# TMEM250, Transmembrane protein 250 in Homo sapiens

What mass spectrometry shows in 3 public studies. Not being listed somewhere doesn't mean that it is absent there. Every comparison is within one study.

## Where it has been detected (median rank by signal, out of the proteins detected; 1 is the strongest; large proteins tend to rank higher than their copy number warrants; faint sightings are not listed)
CD4+ T cells	#5200 of 7700 (1 study)

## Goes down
human SW1222 colorectal cancer cells; hypoxia vs normoxia, both at pH 6.4: 2.6x (n=3)
human SW1222 colorectal cancer cells; acidic pH 6.4 vs pH 7.4, both in hypoxia: 2.6x (n=3)

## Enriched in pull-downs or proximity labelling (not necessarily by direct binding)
GFP pull-downs from human cultured epithelial cells; TXNDC15-GFP pull-down vs control IP: 280x (n=2)